# Homo sapiens IGHV3OR16-12 Immunoglobulin heavy variable 3/OR16-12 (non-functional)

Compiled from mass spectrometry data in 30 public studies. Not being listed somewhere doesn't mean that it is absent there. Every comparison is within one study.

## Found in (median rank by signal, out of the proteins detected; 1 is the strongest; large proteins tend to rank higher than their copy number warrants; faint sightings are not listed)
• surgical drain fluid | #110 of 1700 (1 study)
• drain fluid | #150 of 1500 (1 study)
• aqueous humor | #140 of 700 (3 studies, 67 to 500)
• skull bone marrow | #410 of 4300 (1 study)
• nasal secretions | #280 of 1400 (1 study)
• thoracic aorta | #690 of 6800 (1 study)
• vertebra bone marrow | #790 of 5400 (1 study)
• tear fluid | #650 of 2600 (2 studies, 81 to 1200)
• bronchoalveolar lavage fluid | #560 of 1800 (3 studies, 140 to 970)
• feces (microbial community with Homo sapiens) | #750 of 3000 (1 study)
• gingival crevicular fluid | #460 of 880 (1 study)
• urine | #590 of 1300 (2 studies, 510 to 670)
• pelvis bone marrow | #1400 of 5500 (1 study)
• ocular surface | #770 of 1600 (1 study)
• uterine fluid | #980 of 2400 (1 study)
• lung tumor | #1900 of 6800 (2 studies, 380 to 3500)
• amniotic fluid | #1000 of 1800 (1 study)
• pelvis | #1800 of 5400 (1 study)
• memory T cells | #2000 of 5500 (1 study)
• skull | #2100 of 5100 (1 study)
• vertebra | #2400 of 5700 (1 study)
• colorectal tumor | #3100 of 8000 (2 studies, 2100 to 4100)
• naive T cells | #2900 of 5400 (1 study)
• brainstem | #2600 of 4000 (1 study)

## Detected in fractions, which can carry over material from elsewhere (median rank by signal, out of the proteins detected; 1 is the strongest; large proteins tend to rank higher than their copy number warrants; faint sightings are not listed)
• blood plasma, extracellular vesicles | #180 of 1100 (2 studies, 160 to 190)
• urine, extracellular vesicles | #500 of 2800 (2 studies, 350 to 650)

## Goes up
• CKD stage 5 vs healthy controls, in urine of adult people: 3.8-fold (n=6)

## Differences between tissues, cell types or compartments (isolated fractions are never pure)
• subacromial bursa vs supraspinatus tendon, in Homo sapiens: 3.1-fold lower (n=7)